**TonB-dependent siderophore receptor (Fjoh_4221) in Flavobacterium johnsoniae**

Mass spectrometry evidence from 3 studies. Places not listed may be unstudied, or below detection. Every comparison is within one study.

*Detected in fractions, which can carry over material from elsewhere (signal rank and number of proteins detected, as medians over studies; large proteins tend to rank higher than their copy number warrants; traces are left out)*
• cultured cells, outer membrane: #15 of 1800 (1 study)
• cultured cells, membranes: #170 of 1700 (2 studies, 100 to 230)

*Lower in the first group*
• BamA depletion (aTC removed 6 h) vs BamA induced (with aTC) [membranes of Flavobacterium johnsoniae UW101 bamA depletion strain grown in CYE medium]: 2.1x (n=3)